## PS 38:3

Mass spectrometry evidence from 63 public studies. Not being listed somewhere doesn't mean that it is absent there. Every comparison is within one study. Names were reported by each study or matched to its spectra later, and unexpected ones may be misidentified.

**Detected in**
liver (Mus musculus): 5 studies
blood plasma (Homo sapiens): 4 studies
blood plasma (Mus musculus): 4 studies
kidney (Mus musculus): 3 studies
sciatic nerve (Mus musculus): 3 studies
Huh-7 Lok cells (Homo sapiens): 2 studies
retina (Mus musculus): 2 studies
heart (Mus musculus): 2 studies
cerebral cortex (Mus musculus): 2 studies
basal ganglia (Mus musculus): 2 studies
cerebellum (Mus musculus): 2 studies
hippocampus (Mus musculus): 2 studies
hypothalamus (Mus musculus): 2 studies
medulla (Mus musculus): 2 studies
midbrain (Mus musculus): 2 studies
olfactory bulb (Mus musculus): 2 studies
pons (Mus musculus): 2 studies
thalamus (Mus musculus): 2 studies
shoot (Arabidopsis thaliana): 1 study
leaf (Arabidopsis thaliana): 1 study
root (Arabidopsis thaliana): 1 study
larva (Danio rerio): 1 study
head (Drosophila melanogaster): 1 study
fruit (Fragaria x ananassa): 1 study
HEK293 cells (Homo sapiens): 1 study
MDA-MB-468 cells (Homo sapiens): 1 study
white adipose tissue (Homo sapiens): 1 study
Huh7 cells (Homo sapiens): 1 study
GSC 8-11 cells (Homo sapiens): 1 study
pancreatic cyst fluid (Homo sapiens): 1 study
skeletal muscle (Homo sapiens): 1 study
muscle (Homo sapiens): 1 study
liver (Homo sapiens): 1 study
BT-549 cells (Homo sapiens): 1 study
prostate (Homo sapiens): 1 study
hepatocytes (Homo sapiens): 1 study
HOG cells (Homo sapiens): 1 study
brain organoids (Homo sapiens): 1 study
adipose stem cells (Homo sapiens): 1 study
neutrophils (Homo sapiens): 1 study
MIA PaCa-2 cells (Homo sapiens): 1 study
frontal cortex (Homo sapiens): 1 study
RCC4 cells (Homo sapiens): 1 study
HT-1080 cells (Homo sapiens): 1 study
leaf (Lactuca sativa): 1 study
C2C12 cells (Mus musculus): 1 study
adrenal gland (Mus musculus): 1 study
brown adipose tissue (Mus musculus): 1 study
ear skin (Mus musculus): 1 study
eye (Mus musculus): 1 study
white adipose tissue (Mus musculus): 1 study
dorsal root ganglion (Mus musculus): 1 study
epididymal adipose tissue (Mus musculus): 1 study
skeletal muscle (Mus musculus): 1 study
RAW264.7 cells (Mus musculus): 1 study
entorhinal cortex (Mus musculus): 1 study
primary visual cortex (Mus musculus): 1 study
cortical neurons (Mus musculus): 1 study
activated B cells (Mus musculus): 1 study
CH12 cells (Mus musculus): 1 study
brain (Mus musculus): 1 study
spinal cord (Mus musculus): 1 study
inguinal adipose tissue (Mus musculus): 1 study
perigonadal adipose tissue (Mus musculus): 1 study
bone marrow myeloid cells (Mus musculus): 1 study
heart ventricle (Mus musculus): 1 study
embryonic cerebral cortex (Mus musculus): 1 study
leaf (Ocimum basilicum): 1 study
blood plasma (Rattus norvegicus): 1 study
distal colon (Rattus norvegicus): 1 study
colon (Rattus norvegicus): 1 study
intestinal neoplasm (Rattus norvegicus): 1 study
blood serum (Rattus norvegicus): 1 study
hippocampus (Rattus norvegicus): 1 study
gastrocnemius muscle (Rattus norvegicus): 1 study
heart (Rattus norvegicus): 1 study
kidney (Rattus norvegicus): 1 study
lung (Rattus norvegicus): 1 study
liver (Rattus norvegicus): 1 study
adult female worms (Schistosoma mansoni): 1 study
fruit (Solanum lycopersicum): 1 study
cultured cells (Trypanosoma brucei brucei): 1 study

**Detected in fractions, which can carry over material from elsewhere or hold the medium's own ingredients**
corpus luteum, lipid droplets (Bos taurus): 1 study
skeletal muscle, mitochondria (Homo sapiens): 1 study
frontal cortex, extracellular vesicles (Homo sapiens): 1 study
RAW264.7 cells, dense microsomes (Mus musculus): 1 study
RAW264.7 cells, mitochondria (Mus musculus): 1 study
RAW264.7 cells, nucleus (Mus musculus): 1 study
RAW264.7 cells, plasma membrane (Mus musculus): 1 study
kidney cortex, mitochondria (Rattus norvegicus): 1 study

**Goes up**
blood plasma of 26-week-old female mice | alkylglycerol diet vs standard chow, in non-transgenic mice | 1.5× (n=11)
blood plasma of adult male FVB/NJ mice | streptozotocin-induced diabetes (16 weeks) vs non-diabetic vehicle | 1.5× (n=6)
colon of rats | fish oil vs control | 1.6× (n=3)
heart of adult male F344 rats | 8 weeks of endurance training vs sedentary control | 1.9× (n=5)
left supraspinatus muscle of rats | 10 days after rotator cuff tear vs before tear | 3.3× (n=5)
left supraspinatus muscle of rats | 30 days after rotator cuff tear vs before tear | 3.9× (n=5)
left supraspinatus muscle of rats | 60 days after rotator cuff tear vs before tear | 3.5× (n=5)

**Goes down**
brown adipose tissue of 8-10 week old male C57BL/6J mice | Fads2 knockout vs wild type | 6.3× (n=3)
cerebral cortex of male C57BL/6J mice | aged (112 weeks) vs young (8 weeks) | 2.2× (n=5)
ear skin of 8-10 week old male C57BL/6J mice | Fads2 knockout vs wild type | 5.3× (n=3)
eye of 8-10 week old male C57BL/6J mice | Fads2 knockout vs wild type | 4.7× (n=3)
kidney of 8-10 week old male C57BL/6J mice | Fads2 knockout vs wild type | 2.1× (n=3)